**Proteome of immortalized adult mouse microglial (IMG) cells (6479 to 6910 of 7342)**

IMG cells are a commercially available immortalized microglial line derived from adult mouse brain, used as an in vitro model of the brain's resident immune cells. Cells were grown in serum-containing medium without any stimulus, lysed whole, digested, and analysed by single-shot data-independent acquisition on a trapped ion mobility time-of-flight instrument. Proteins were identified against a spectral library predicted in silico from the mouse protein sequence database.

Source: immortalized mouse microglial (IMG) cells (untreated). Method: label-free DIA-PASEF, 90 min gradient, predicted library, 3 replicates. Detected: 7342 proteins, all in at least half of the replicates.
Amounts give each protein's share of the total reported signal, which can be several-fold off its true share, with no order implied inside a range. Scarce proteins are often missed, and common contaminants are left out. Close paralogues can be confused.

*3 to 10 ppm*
- A630001G21Rik – RIKEN cDNA A630001G21 gene [Q3UTB2]
- Aamdc – Mth938 domain-containing protein [Q8R0P4]
- Abca5 – Cholesterol transporter ABCA5 [Q8K448]
- Abca7 – ATP-binding cassette sub-family A member 7 [Q91V24]
- Abcb11 – Bile salt export pump [Q9QY30]
- Abhd4 – (Lyso)-N-acylphosphatidylethanolamine lipase [Q8VD66]
- Abl1 – Tyrosine-protein kinase ABL1 [P00520]
- Acd – Adrenocortical dysplasia protein [Q5EE38]
- Adhfe1 – Hydroxyacid-oxoacid transhydrogenase, mitochondrial [Q8R0N6]
- Adprm – Manganese-dependent ADP-ribose/CDP-alcohol diphosphatase [Q99KS6]
- Aggf1 – Angiogenic factor with G patch and FHA domains 1 [Q7TN31]
- Akr1b7 – Aldo-keto reductase family 1 member B7 [P21300]
- Alg12 – Dol-P-Man:Man(7)GlcNAc(2)-PP-Dol alpha-1,6-mannosyltransferase [Q8VDB2]
- Alkbh7 – Alpha-ketoglutarate-dependent dioxygenase alkB homolog 7, mitochondrial [Q9D6Z0]
- Alms1 – Centrosome-associated protein ALMS1 [Q8K4E0]
- Alpk1 – Alpha-protein kinase 1 [Q9CXB8]
- Als2cl – ALS2 C-terminal-like protein [Q60I26]
- Ammecr1l – AMMECR1-like protein [Q8JZZ6]
- Anapc16 – Anaphase-promoting complex subunit 16 [Q9CPV2]
- Ankh – Mineralization regulator ANKH [Q9JHZ2]
- Ankib1 – Ankyrin repeat and IBR domain-containing protein 1 [Q6ZPS6]
- Ankrd27 – Ankyrin repeat domain-containing protein 27 [Q3UMR0]
- Ankrd39 – Ankyrin repeat domain-containing protein 39 [Q9D2X0]
- Antxr1 – Anthrax toxin receptor 1 [Q9CZ52]
- Ap1ar – AP1AR [E9PYF7]
- Ap3m2 – AP-3 complex subunit mu-2 [Q8R2R9]
- Apba3 – Amyloid-beta A4 precursor protein-binding family A member 3 [O88888]
- Arhgap11a – Rho GTPase-activating protein 11A [Q80Y19]
- Arhgap35 – Rho GTPase-activating protein 35 [Q91YM2]
- Arid3a – AT-rich interactive domain-containing protein 3A [Q62431]
- Asb3 – Ankyrin repeat and SOCS box protein 3 [Q9WV72]
- Ash1l – Histone-lysine N-methyltransferase ASH1L [Q99MY8]
- Aste1 – Single-strand DNA endonuclease ASTE1 [Q8BIR2]
- Atg4c – Cysteine protease ATG4C [Q811C2]
- Atp11b – Phospholipid-transporting ATPase IF [Q6DFW5]
- Atpsckmt – ATP synthase subunit C lysine N-methyltransferase [Q9D1Z3]
- Atxn7l3 – Ataxin-7-like protein 3 [A2AWT3]
- B3galnt2 – UDP-GalNAc:beta-1,3-N-acetylgalactosaminyltransferase 2 [Q8BG28]
- Bach1 – Transcription regulator protein BACH1 [P97302]
- Bap1 – Ubiquitin carboxyl-terminal hydrolase BAP1 [Q99PU7]
- BC004004 – cDNA sequence BC004004 [A0A3Q4EI31]
- Bclaf3 – BCLAF1 and THRAP3 family member 3 [A2AG58]
- Bfar – Bifunctional apoptosis regulator [Q8R079]
- Bmpr1a – Bone morphogenetic protein receptor type-1A [P36895]
- Bola3 – BolA-like protein 3 [Q8CEI1]
- Bpgm – Bisphosphoglycerate mutase [P15327]
- Bsn – Protein bassoon [O88737]
- Btbd1 – BTB/POZ domain-containing protein 1 [P58544]
- C1galt1 – Glycoprotein-N-acetylgalactosamine 3-beta-galactosyltransferase 1 [Q9JJ06]
- C2cd2 – C2 domain-containing protein 2 [E9Q3C1]
- Camkmt – Calmodulin-lysine N-methyltransferase [Q3U2J5]
- Card19 – Caspase recruitment domain-containing protein 19 [Q9D1I2]
- Carmil1 – F-actin-uncapping protein LRRC16A [Q6EDY6]
- Cbx8 – Chromobox protein homolog 8 [Q9QXV1]
- Ccdc127 – Coiled-coil domain-containing protein 127 [Q3TC33]
- Ccdc174 – Coiled-coil domain-containing protein 174 [Q3U155]
- Ccdc180 – Coiled-coil domain-containing 180 [F6QNN0]
- Ccdc90b – Coiled-coil domain-containing protein 90B, mitochondrial [Q8C3X2]
- Ccpg1 – Cell cycle progression protein 1 [Q640L3]
- Cd151 – CD151 antigen [O35566]
- Cd300ld3 – CMRF35-like molecule 3 [Q6SJQ5]
- Cdadc1 – Cytidine and dCMP deaminase domain-containing protein 1 [Q8BMD5]
- Cdc37l1 – Hsp90 co-chaperone Cdc37-like 1 [Q9CZP7]
- Cdca5 – Sororin [Q9CPY3]
- Cenpa – Histone H3-like centromeric protein A [O35216]
- Cep41 – Centrosomal protein of 41 kDa [Q99NF3]
- Cep44 – Centrosomal protein of 44 kDa [Q5HZK1]
- Cep57 – Centrosomal protein of 57 kDa [Q8CEE0]
- Cep85 – Centrosomal protein of 85 kDa [Q8BMK0]
- Chac2 – Putative glutathione-specific gamma-glutamylcyclotransferase 2 [Q9CQG1]
- Chd6 – Chromodomain-helicase-DNA-binding protein 6 [A3KFM7]
- Chka – Choline kinase alpha [O54804]
- Chml – Rab proteins geranylgeranyltransferase component A 2 [Q9QZD5]
- Chmp6 – Charged multivesicular body protein 6 [P0C0A3]
- Chpf2 – Hexosyltransferase [Q3UU43]
- Chst12 – Carbohydrate sulfotransferase 12 [Q99LL3]
- Ckap2 – Cytoskeleton-associated protein 2 [Q3V1H1]
- Clec16a – Protein CLEC16A [Q80U30]
- Clec5a – C-type lectin domain family 5 member A [Q9R007]
- Cln3 – Battenin [Q61124]
- Cnnm4 – Metal transporter CNNM4 [Q69ZF7]
- Coa5 – Cytochrome c oxidase assembly factor 5 [Q99M07]
- Coa6 – Cytochrome c oxidase assembly factor 6 homolog [Q8BGD8]
- Coq10a – Coenzyme Q10A [A0A1W2P7G5]
- Creb5 – Cyclic AMP-responsive element-binding protein 5 [Q8K1L0]
- Csgalnact2 – Chondroitin sulfate N-acetylgalactosaminyltransferase 2 [Q8C1F4]
- Cxcr4 – C-X-C chemokine receptor type 4 [P70658]
- Cyb5d2 – Neuferricin [Q5SSH8]
- Cyp4f16 – Cytochrome P450 CYP4F16 [Q99N17]
- Dapp1 – Dual adapter for phosphotyrosine and 3-phosphotyrosine and 3-phosphoinositide [Q9QXT1]
- Dcaf17 – DDB1- and CUL4-associated factor 17 [Q3TUL7]
- Dclre1c – Protein artemis [Q8K4J0]
- Ddit3 – DNA damage-inducible transcript 3 protein [P35639]
- Dennd1b – DENN domain-containing protein 1B [Q3U1T9]
- Dennd2d – DENN domain-containing protein 2D [Q91VV4]
- Depdc5 – GATOR1 complex protein DEPDC5 [P61460]
- Dhx58 – ATP-dependent RNA helicase DHX58 [Q99J87]
- Dipk1a – Divergent protein kinase domain 1A [Q9D6I7]
- Dmxl2 – DmX-like protein 2 [Q8BPN8]
- Dnajc14 – DnaJ homolog subfamily C member 14 [Q921R4]
- Dnajc17 – DnaJ homolog subfamily C member 17 [Q91WT4]
- Dnmt3b – DNA (cytosine-5)-methyltransferase 3B [O88509]
- Dop1a – Protein DOP1A [Q8BL99]
- Dop1b – Protein DOP1B [Q3UHQ6]
- Dpy19l4 – Probable C-mannosyltransferase DPY19L4 [A2AJQ3]
- Dtx2 – Probable E3 ubiquitin-protein ligase DTX2 [Q8R3P2]
- Dxo – Decapping and exoribonuclease protein [O70348]
- Dzip3 – E3 ubiquitin-protein ligase DZIP3 [Q7TPV2]
- E2f3 – Transcription factor E2F3 [O35261]
- Ect2 – Protein ECT2 [Q07139]
- Eeig1 – Early estrogen-induced gene 1 protein [Q78T81]
- Efcab14 – EF-hand calcium-binding domain-containing protein 14 [Q8BGQ6]
- Ehbp1 – EH domain-binding protein 1 [Q69ZW3]
- Eif4e3 – Eukaryotic translation initiation factor 4E type 3 [Q9DBB5]
- Elovl7 – Very long chain fatty acid elongase 7 [Q9D2Y9]
- Enpp4 – Bis(5'-adenosyl)-triphosphatase enpp4 [Q8BTJ4]
- Epm2aip1 – EPM2A-interacting protein 1 [Q8VEH5]
- Erf – ETS domain-containing transcription factor ERF [P70459]
- Esco2 – N-acetyltransferase ESCO2 [Q8CIB9]
- Ess2 – Splicing factor ESS-2 homolog [O70279]
- Etv3 – ETS translocation variant 3 [Q8R4Z4]
- F10 – Coagulation factor X [O88947]
- Fam20c – Extracellular serine/threonine protein kinase FAM20C [Q5MJS3]
- Fam8a1 – Family with sequence similarity 8, member A1 [Q3URQ4]
- Fancl – E3 ubiquitin-protein ligase FANCL [Q9CR14]
- Fastkd1 – FAST kinase domain-containing protein 1, mitochondrial [Q6DI86]
- Fbrs – Probable fibrosin-1 [A0A1N9PTV1]
- Fbxl15 – F-box/LRR-repeat protein 15 [Q91W61]
- Fbxl6 – F-box/LRR-repeat protein 6 [Q9QXW0]
- Fbxo11 – F-box only protein 11 [Q7TPD1]
- Fbxo9 – F-box only protein 9 [Q8BK06]
- Fbxw17 – F-box and WD-40 domain protein 17 [Q8CFE8]
- Fbxw8 – F-box/WD repeat-containing protein 8 [Q8BIA4]
- Fbxw9 – F-box and WD-40 domain protein 9 [F8VPX2]
- Fchsd1 – F-BAR and double SH3 domains protein 1 [Q6PFY1]
- Fdft1 – Squalene synthase [P53798]
- Ferry3 – FERRY endosomal RAB5 effector complex subunit 3 [Q91YN0]
- Fgfr1op2 – FGFR1 oncogene partner 2 homolog [Q9CRA9]
- Fignl1 – Fidgetin-like protein 1 [Q8BPY9]
- Flywch1 – FLYWCH-type zinc finger-containing protein 1 [Q8CI03]
- Fosl2 – Fos-related antigen 2 [P47930]
- Foxo3 – Forkhead box protein O3 [Q9WVH4]
- Fsd1l – FSD1-like protein [Q8BYN5]
- Furin – Furin [P23188]
- Galnt12 – Polypeptide N-acetylgalactosaminyltransferase 12 [Q8BGT9]
- Galnt4 – Polypeptide N-acetylgalactosaminyltransferase 4 [O08832]
- Gcnt1 – Beta-1,3-galactosyl-O-glycosyl-glycoprotein beta-1,6-N-acetylglucosaminyltransferase [Q09324]
- Get1 – Guided entry of tail-anchored proteins factor 1 [Q8K0D7]
- Glcci1 – Glucocorticoid-induced transcript 1 protein [Q8K3I9]
- Gm35315 – Predicted gene, 35315 [A0A1B0GRI2]
- Gm45062 – UMAP1-MVP12-associated (UMA) domain-containing 1 [E0CXP6]
- Gm50478 – Predicted gene, 50478 [A0A494BB10]
- Gmnn – Geminin [O88513]
- Gna11 – Guanine nucleotide-binding protein subunit alpha-11 [P21278]
- Gnb1l – Guanine nucleotide-binding protein subunit beta-like protein 1 [Q9EQ15]
- Golga1 – Golgin subfamily A member 1 [Q9CW79]
- Gpbp1l1 – Vasculin-like protein 1 [Q6NZP2]
- Gpr183 – G-protein coupled receptor 183 [Q3U6B2]
- Gps2 – G protein pathway suppressor 2 [Q921N8]
- Gramd1a – Protein Aster-A [Q8VEF1]
- Grtp1 – Growth hormone-regulated TBC protein 1 [Q9D3N8]
- Haghl – Hydroxyacylglutathione hydrolase-like protein [Q9DB32]
- Hdac5 – Histone deacetylase 5 [Q9Z2V6]
- Hmgcr – 3-hydroxy-3-methylglutaryl-coenzyme A reductase [Q01237]
- Homer1 – Homer protein homolog 1 [Q9Z2Y3]
- Homer3 – Homer protein homolog 3 [Q99JP6]
- Hrob – Homologous recombination OB-fold protein [Q32P12]
- Hus1 – Checkpoint protein HUS1 [Q8BQY8]
- Hyal2 – Hyaluronidase-2 [O35632]
- Ica1 – Islet cell autoantigen 1 [P97411]
- Ifih1 – Interferon-induced helicase C domain-containing protein 1 [Q8R5F7]
- Ifngr1 – Interferon gamma receptor 1 [P15261]
- Ift172 – Intraflagellar transport protein 172 homolog [Q6VH22]
- Ift52 – Intraflagellar transport protein 52 homolog [Q62559]
- Igtp – Immunity-related GTPase family M protein 3 [Q9DCE9]
- Ing1 – Inhibitor of growth protein 1 [Q9QXV3]
- Inip – SOSS complex subunit C [Q3TXT3]
- Irak1 – Interleukin-1 receptor-associated kinase 1 [Q62406]
- Irak2 – Interleukin-1 receptor-associated kinase-like 2 [Q8CFA1]
- Itgb7 – Integrin beta-7 [P26011]
- Itprip – Inositol 1,4,5-trisphosphate receptor-interacting protein [Q3TNL8]
- Jmjd8 – JmjC domain-containing protein 8 [Q3TA59]
- Jmy – Junction-mediating and -regulatory protein [Q9QXM1]
- Jun – Transcription factor Jun [P05627]
- Jup – Junction plakoglobin [Q02257]
- Kdm4b – Lysine-specific demethylase 4B [Q91VY5]
- Khnyn – Protein KHNYN [Q80U38]
- Kif21a – Kinesin-like protein KIF21A [Q9QXL2]
- Klhl11 – Kelch-like protein 11 [Q8CE33]
- Klhl24 – Kelch-like protein 24 [Q8BRG6]
- Knstrn – Small kinetochore-associated protein [Q9D9Z1]
- L3mbtl2 – Lethal(3)malignant brain tumor-like protein 2 [P59178]
- Lamc1 – Laminin subunit gamma-1 [P02468]
- Laptm5 – Lysosomal-associated transmembrane protein 5 [Q61168]
- Lgalsl – Galectin-related protein [Q8VED9]
- Lims2 – LIM and senescent cell antigen-like-containing domain protein 2 [Q91XD2]
- Lrr1 – Leucine-rich repeat protein 1 [D3YY91]
- Lrrc14 – Leucine-rich repeat-containing protein 14 [Q8VC16]
- Lrrc8c – Volume-regulated anion channel subunit LRRC8C [Q8R502]
- Lztfl1 – Leucine zipper transcription factor-like protein 1 [Q9JHQ5]
- Maco1 – Macoilin [Q7TQE6]
- Magi1 – Membrane-associated guanylate kinase, WW and PDZ domain-containing protein 1 [Q6RHR9]
- Map3k11 – Mitogen-activated protein kinase kinase kinase 11 [Q80XI6]
- Map3k2 – Mitogen-activated protein kinase kinase kinase 2 [Q61083]
- Map7 – Ensconsin [O88735]
- Mapkap1 – Target of rapamycin complex 2 subunit MAPKAP1 [Q8BKH7]
- Mcoln1 – Mucolipin-1 [Q99J21]
- Mcph1 – Microcephalin [Q7TT79]
- Mettl18 – Histidine protein methyltransferase 1 homolog [Q9CZ09]
- Mettl25 – Probable methyltransferase-like protein 25 [Q6NXH8]
- Mettl4 – N(6)-adenine-specific methyltransferase METTL4 [Q3U034]
- Mettl6 – tRNA N(3)-cytidine methyltransferase METTL6 [Q8BVH9]
- Mga – MAX gene-associated protein [A2AWL7]
- Mgat4b – Alpha-1,3-mannosyl-glycoprotein 4-beta-N-acetylglucosaminyltransferase B [Q812F8]
- Mical2 – [F-actin]-monooxygenase MICAL2 [Q8BML1]
- Mindy2 – Ubiquitin carboxyl-terminal hydrolase MINDY-2 [Q6PDI6]
- Mis18a – Protein Mis18-alpha [Q9CZJ6]
- Mlx – Max-like protein X [O08609]
- Mlxip – MLX-interacting protein [Q2VPU4]
- Mocs2 – Molybdopterin synthase catalytic subunit [Q9Z223]
- Mpg – DNA-3-methyladenine glycosylase [Q04841]
- Mpv17l2 – Mpv17-like protein 2 [Q8VIK2]
- Mtbp – Mdm2-binding protein [Q8BJS8]
- Mtcl2 – Microtubule cross-linking factor 2 [E1U8D0]
- Mterf3 – Transcription termination factor 3, mitochondrial [Q8R3J4]
- Mtfp1 – Mitochondrial fission process protein 1 [Q9CRB8]
- Mtmr7 – Phosphatidylinositol-3-phosphate phosphatase MTMR7 [Q9Z2C9]
- Mtnap1 – Mitochondrial nucleoid-associated protein 1 [Q6PIX9]
- Mvk – Mevalonate kinase [Q9R008]
- Myh14 – Myosin-14 [Q6URW6]
- Myo1b – Unconventional myosin-Ib [P46735]
- Nab1 – NGFI-A-binding protein 1 [Q61122]
- Narf – Nuclear prelamin A recognition factor [Q9CYQ7]
- Ndst2 – Bifunctional heparan sulfate N-deacetylase/N-sulfotransferase 2 [P52850]
- Nek4 – Serine/threonine-protein kinase Nek4 [Q9Z1J2]
- Nin – Ninein [Q61043]
- Nlrc4 – NLR family CARD domain-containing protein 4 [Q3UP24]
- Nlrp10 – NACHT, LRR and PYD domains-containing protein 10 [Q8CCN1]
- Nme6 – Nucleoside diphosphate kinase 6 [O88425]
- Npat – Protein NPAT [Q8BMA5]
- Nrif1 – Neurotrophin receptor-interacting factor 1 [Q923B3]
- Nsd1 – Histone-lysine N-methyltransferase, H3 lysine-36 specific [O88491]
- Nsl1 – Kinetochore-associated protein NSL1 homolog [Q8K305]
- Nudt16 – U8 snoRNA-decapping enzyme [Q6P3D0]
- Nudt2 – Bis(5'-nucleosyl)-tetraphosphatase [asymmetrical] [P56380]
- Ofd1 – Centriole and centriolar satellite protein OFD1 [Q80Z25]
- Olfr1312 – Olfactory receptor [Q8VF10]
- Orc6 – Origin recognition complex subunit 6 [Q9WUJ8]
- Osgepl1 – tRNA N6-adenosine threonylcarbamoyltransferase, mitochondrial [Q6PEB4]
- Pbx2 – Pre-B-cell leukemia transcription factor 2 [O35984]
- Pdlim2 – PDZ and LIM domain protein 2 [Q8R1G6]
- Pdxp – Chronophin [P60487]
- Peli1 – E3 ubiquitin-protein ligase pellino homolog 1 [Q8C669]
- Pex7 – Peroxisomal targeting signal 2 receptor [P97865]
- Phf2 – Lysine-specific demethylase PHF2 [Q9WTU0]
- Phf21a – PHD finger protein 21A [Q6ZPK0]
- Phka1 – Phosphorylase b kinase regulatory subunit alpha, skeletal muscle isoform [P18826]
- Phospho2 – Pyridoxal phosphate phosphatase PHOSPHO2 [Q9D9M5]
- Phyh – Phytanoyl-CoA dioxygenase, peroxisomal [O35386]
- Phyhd1 – Phytanoyl-CoA dioxygenase domain-containing protein 1 [Q9DB26]
- Pik3ca – Phosphatidylinositol 4,5-bisphosphate 3-kinase catalytic subunit alpha isoform [P42337]
- Pitpnc1 – Cytoplasmic phosphatidylinositol transfer protein 1 [Q8K4R4]
- Pja2 – E3 ubiquitin-protein ligase Praja-2 [Q80U04]
- Pkd2 – Polycystin-2 [O35245]
- Pkmyt1 – Membrane-associated tyrosine- and threonine-specific cdc2-inhibitory kinase [Q9ESG9]
- Pkp4 – Plakophilin-4 [Q68FH0]
- Plekhg3 – Pleckstrin homology domain-containing family G member 3 [Q4VAC9]
- Pnkd – Probable thioesterase PNKD [Q69ZP3]
- Poc1a – POC1 centriolar protein homolog A [Q8JZX3]
- Poglut3 – Protein O-glucosyltransferase 3 [G5E897]
- Poll – DNA polymerase lambda [Q9QXE2]
- Pomp – Proteasome maturation protein [Q9CQT5]
- Ppcdc – Phosphopantothenoylcysteine decarboxylase [Q8BZB2]
- Ppp1r12c – Protein phosphatase 1 regulatory subunit 12C [Q3UMT1]
- Pram1 – PML-RARA-regulated adapter molecule 1 [Q6BCL1]
- Prdm15 – PR domain zinc finger protein 15 [E9Q8T2]
- Prkag2 – 5'-AMP-activated protein kinase subunit gamma-2 [Q91WG5]
- Prkar2b – cAMP-dependent protein kinase type II-beta regulatory subunit [P31324]
- Prpf40b – Pre-mRNA-processing factor 40 homolog B [Q80W14]
- Prr14l – Proline-rich 14-like [E9Q7C4]
- Psmg4 – Proteasome assembly chaperone 4 [P0C7N9]
- Ptpro – Receptor-type tyrosine-protein phosphatase O [E9Q612]
- Pwwp2b – PWWP domain-containing protein 2B [E9Q9M8]
- Pyroxd1 – Pyridine nucleotide-disulfide oxidoreductase domain-containing protein 1 [Q3TMV7]
- Q80X32 – UPF0461 protein C5orf24 homolog
- Qser1 – Glutamine and serine-rich protein 1 [A0A338P6K9]
- Rab11fip1 – Rab11 family-interacting protein 1 [Q9D620]
- Rab3a – Ras-related protein Rab-3A [P63011]
- Rabl2 – Rab-like protein 2A [E9Q9D5]
- Rad51ap1 – RAD51-associated protein 1 [Q8C551]
- Rad54l2 – Helicase ARIP4 [Q99NG0]
- Ralbp1 – RalA-binding protein 1 [Q62172]
- Rb1cc1 – RB1-inducible coiled-coil protein 1 [Q9ESK9]
- Rbm43 – RNA-binding protein 43 [Q99J64]
- Recql4 – ATP-dependent DNA helicase Q4 [Q75NR7]
- Resf1 – Retroelement silencing factor 1 [Q5DTW7]
- Rest – RE1-silencing transcription factor [Q8VIG1]
- Rfwd3 – E3 ubiquitin-protein ligase RFWD3 [Q8CIK8]
- Rgl1 – Ral guanine nucleotide dissociation stimulator-like 1 [Q60695]
- Rgl2 – Ral guanine nucleotide dissociation stimulator-like 2 [Q61193]
- Rgs19 – Regulator of G-protein signaling 19 [Q9CX84]
- Rgs3 – Regulator of G-protein signaling 3 [Q9DC04]
- Rhbdd2 – Rhomboid domain-containing protein 2 [Q8VEK2]
- Rin1 – Ras and Rab interactor 1 [Q921Q7]
- Rin2 – Ras and Rab interactor 2 [Q9D684]
- Rnf170 – E3 ubiquitin-protein ligase RNF170 [Q8CBG9]
- Rnf34 – E3 ubiquitin-protein ligase RNF34 [Q99KR6]
- Rnf5 – E3 ubiquitin-protein ligase RNF5 [O35445]
- Rnf6 – E3 ubiquitin-protein ligase RNF6 [Q9DBU5]
- Rpain – RPA-interacting protein [Q9CWY9]
- Rsad1 – Radical S-adenosyl methionine domain-containing protein 1, mitochondrial [Q5SUV1]
- Rspry1 – RING finger and SPRY domain-containing protein 1 [Q8BVR6]
- Rtel1 – Regulator of telomere elongation helicase 1 [Q0VGM9]
- Rusc2 – AP-4 complex accessory subunit RUSC2 [Q80U22]
- Samd4b – Protein Smaug homolog 2 [Q80XS6]
- Sbf2 – Myotubularin-related protein 13 [E9PXF8]
- Scnm1 – Sodium channel modifier 1 [Q8K136]
- Scrn2 – Secernin-2 [Q8VCA8]
- Sdhaf2 – Succinate dehydrogenase assembly factor 2, mitochondrial [Q8C6I2]
- Selenon – Selenoprotein N [D3Z2R5]
- Senp8 – Sentrin-specific protease 8 [Q9D2Z4]
- Serf2 – Small EDRK-rich factor 2 [P84102]
- Sesn2 – Sestrin-2 [P58043]
- Setd1b – Histone-lysine N-methyltransferase SETD1B [Q8CFT2]
- Setdb2 – Histone-lysine N-methyltransferase SETDB2 [Q8C267]
- Sgk3 – Serine/threonine-protein kinase Sgk3 [Q9ERE3]
- Siah1b – E3 ubiquitin-protein ligase SIAH1B [Q06985]
- Sik3 – Serine/threonine-protein kinase SIK3 [Q6P4S6]
- Slc1a3 – Excitatory amino acid transporter 1 [P56564]
- Slc20a2 – Sodium-dependent phosphate transporter 2 [Q80UP8]
- Slc25a35 – Solute carrier family 25 member 35 [Q5SWT3]
- Slc25a40 – Mitochondrial glutathione transporter SLC25A40 [Q8BGP6]
- Slc26a2 – Sulfate transporter [Q62273]
- Slc35b3 – Adenosine 3'-phospho 5'-phosphosulfate transporter 2 [Q922Q5]
- Slc7a8 – Large neutral amino acids transporter small subunit 2 [Q9QXW9]
- Smurf2 – E3 ubiquitin-protein ligase SMURF2 [A2A5Z6]
- Smyd4 – Protein-lysine N-methyltransferase SMYD4 [Q8BTK5]
- Snapc4 – snRNA-activating protein complex subunit 4 [Q8BP86]
- Snrnp35 – U11/U12 small nuclear ribonucleoprotein 35 kDa protein [Q9D384]
- Snrnp48 – U11/U12 small nuclear ribonucleoprotein 48 kDa protein [Q9D361]
- Spice1 – Spindle and centriole-associated protein 1 [Q8C804]
- Spidr – DNA repair-scaffolding protein [Q8BGX7]
- Spop – Speckle-type POZ protein [Q6ZWS8]
- Ssh2 – Protein phosphatase Slingshot homolog 2 [Q5SW75]
- Stard4 – StAR-related lipid transfer protein 4 [Q99JV5]
- Stk38l – Serine/threonine-protein kinase 38-like [Q7TSE6]
- Supt20h – Transcription factor SPT20 homolog [Q7TT00]
- Synj2 – Synaptojanin-2 [Q9D2G5]
- Tacc2 – Transforming acidic coiled-coil-containing protein 2 [Q9JJG0]
- Tada3 – Transcriptional adapter 3 [Q8R0L9]
- Taf1a – TATA box-binding protein-associated factor RNA polymerase I subunit A [P97357]
- Taf2 – Transcription initiation factor TFIID subunit 2 [Q8C176]
- Tars3 – Threonine--tRNA ligase 2, cytoplasmic [Q8BLY2]
- Tbc1d20 – TBC1 domain family member 20 [Q9D9I4]
- Tbc1d2b – TBC1 domain family member 2B [Q3U0J8]
- Tbc1d9 – TBC1 domain family member 9 [Q3UYK3]
- Tbxas1 – Thromboxane-A synthase [P36423]
- Tcp11l1 – T-complex protein 11-like protein 1 [Q8BTG3]
- Tecpr2 – Tectonin beta-propeller repeat-containing 2 [Q3UH45]
- Tet2 – Methylcytosine dioxygenase TET2 [Q4JK59]
- Tet3 – Methylcytosine dioxygenase TET3 [Q8BG87]
- Tgfbrap1 – Transforming growth factor-beta receptor-associated protein 1 [Q3UR70]
- Tgif1 – Homeobox protein TGIF1 [P70284]
- Thap4 – Peroxynitrite isomerase THAP4 [Q6P3Z3]
- Them4 – Acyl-coenzyme A thioesterase THEM4 [Q3UUI3]
- Thumpd2 – U6 snRNA (guanine-N(2))-methyltransferase THUMPD2 [Q9CZB3]
- Ticam2 – TIR domain-containing adapter molecule 2 [Q8BJQ4]
- Tifa – TRAF-interacting protein with FHA domain-containing protein A [Q793I8]
- Tinf2 – TERF1-interacting nuclear factor 2 [Q9QXG9]
- Tk1 – Thymidine kinase, cytosolic [P04184]
- Tmcc1 – Transmembrane and coiled-coil domains protein 1 [Q69ZZ6]
- Tmem161a – Transmembrane protein 161A [Q8VCA6]
- Tnfaip3 – Tumor necrosis factor alpha-induced protein 3 [Q60769]
- Tnks – Poly [ADP-ribose] polymerase tankyrase-1 [Q6PFX9]
- Tor4a – Torsin-4A [Q8BH02]
- Tp53 – Cellular tumor antigen p53 [P02340]
- Tpk1 – Thiamine pyrophosphokinase 1 [Q9R0M5]
- Traf3ip1 – TRAF3-interacting protein 1 [Q149C2]
- Traf3ip3 – TRAF3-interacting JNK-activating modulator [Q8C0G2]
- Trafd1 – TRAF-type zinc finger domain-containing protein 1 [Q3UDK1]
- Trim27 – Zinc finger protein RFP [Q62158]
- Trim47 – E3 ubiquitin-protein ligase TRIM47 [Q8C0E3]
- Trim8 – E3 ubiquitin-protein ligase TRIM8 [Q99PJ2]
- Triobp – TRIO and F-actin-binding protein [Q99KW3]
- Trmo – tRNA (adenine(37)-N6)-methyltransferase [Q562D6]
- Tstd3 – Thiosulfate sulfurtransferase/rhodanese-like domain-containing protein 3 [Q9D0B5]
- Ttc17 – Tetratricopeptide repeat protein 17 [E9PVB5]
- Tulp3 – Tubby-related protein 3 [O88413]
- Txlng – Gamma-taxilin [Q8BHN1]
- Ube2q2 – Ubiquitin-conjugating enzyme E2 Q2 [Q8K2Z8]
- Ube3d – E3 ubiquitin-protein ligase E3D [Q8BX13]
- Uck1 – Uridine-cytidine kinase 1 [P52623]
- Ugt1a6b – UDP-glucuronosyltransferase [K9J7B2]
- Unkl – Putative E3 ubiquitin-protein ligase UNKL [Q5FWH2]
- Urgcp – Up-regulator of cell proliferation [Q5NCI0]
- Usp20 – Ubiquitin carboxyl-terminal hydrolase 20 [Q8C6M1]
- Usp28 – Ubiquitin carboxyl-terminal hydrolase 28 [Q5I043]
- Usp42 – Ubiquitin carboxyl-terminal hydrolase 42 [B2RQC2]
- Uxt – Protein UXT [Q9WTZ0]
- Vamp3 – Vesicle-associated membrane protein 3 [P63024]
- Vav2 – Guanine nucleotide exchange factor VAV2 [Q60992]
- Wdr25 – WD repeat-containing protein 25 [E9Q349]
- Wdr35 – WD repeat-containing protein 35 [Q8BND3]
- Wdr47 – WD repeat-containing protein 47 [Q8CGF6]
- Wdr90 – WD repeat-containing protein 90 [Q6ZPG2]
- Wee1 – Wee1-like protein kinase [P47810]
- Wsb1 – WD repeat and SOCS box-containing protein 1 [O54927]
- Xylt2 – Xylosyltransferase 2 [Q9EPL0]
- Zbtb14 – Zinc finger and BTB domain-containing protein 14 [Q08376]
- Zbtb2 – Zinc finger and BTB domain-containing 2 [Q3V3W4]
- Zbtb44 – Zinc finger and BTB domain-containing protein 44 [Q8R0A2]
- Zbtb45 – Zinc finger and BTB domain-containing protein 45 [Q52KG4]
- Zc3h10 – Zinc finger CCCH domain-containing protein 10 [Q8R205]
- Zdhhc7 – Palmitoyltransferase ZDHHC7 [Q91WU6]
- Zdhhc9 – Palmitoyltransferase ZDHHC9 [P59268]
- Zfp1 – Zinc finger protein 1 [P08042]
- Zfp266 – Zinc finger protein 266 [E9Q2S7]
- Zfp3 – Zinc finger protein 3 [Q8BLB0]
- Zfp51 – Zinc finger protein 51 [Q3U4L8]
- Zfp53 – KRAB-containing zinc-finger protein KRAZ1 [Q9Z117]
- Zfp644 – Zinc finger protein 644 [E9Q624]
- Zfp646 – Zinc finger protein 646 [Q6NV66]
- Zfp719 – Zinc finger protein 719 [Q8BIV1]
- Zfp874a – Regulator of sex-limitation candidate 16 [Q7M6X2]
- Znf131 – Zinc finger protein 131 [Q8K3J5]
- Znf219 – Zinc finger protein 219 [Q6IQX8]
- Znf318 – Zinc finger protein 318 [Q99PP2]
- Znf335 – Zinc finger protein 335 [A2A5K6]
- Znf652 – Zinc finger protein 652 [Q5DU09]
- Zscan12 – Zinc finger and SCAN domain-containing protein 12 [Q9Z1D7]
- Zscan21 – Zinc finger and SCAN domain-containing protein 21 [Q07231]
- Zzz3 – ZZ-type zinc finger-containing protein 3 [Q6KAQ7]